# Sus scrofa prefoldin subunit 6 (NP_001172108.1)

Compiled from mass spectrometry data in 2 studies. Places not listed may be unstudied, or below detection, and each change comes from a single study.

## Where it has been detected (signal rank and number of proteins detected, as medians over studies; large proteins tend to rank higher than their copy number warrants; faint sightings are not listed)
muscle satellite cells: #1200 of 2700 (1 study)
skeletal muscle (upper arm): #1000 of 1600 (1 study)
skeletal muscle (thigh): #1200 of 1700 (1 study)